Title: Fgfrl1, Fibroblast growth factor receptor-like 1 in Mus musculus

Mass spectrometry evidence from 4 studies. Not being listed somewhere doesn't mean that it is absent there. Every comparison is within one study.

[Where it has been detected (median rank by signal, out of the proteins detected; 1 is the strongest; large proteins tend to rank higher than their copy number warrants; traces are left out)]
• podocytes	no. 5000 of 7400 (1 study)
• subcutaneous adipose tissue	no. 5600 of 8700 (1 study)
• visceral adipose tissue	no. 6000 of 8700 (1 study)

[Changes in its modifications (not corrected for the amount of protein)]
• S129 phosphorylation (Q91V87): HBSS starvation (1 h) vs fed DMEM, in ULK1-re-expressing cells [ULK1/ULK2 double knockout mouse embryonic fibroblasts]: 1.9-fold lower (n=5)
• S423 phosphorylation (Q91V87): TrkC D240A;D242A knock-in vs wild type [cortex of 4-6 week-old mice]: 1.5-fold higher (n=4)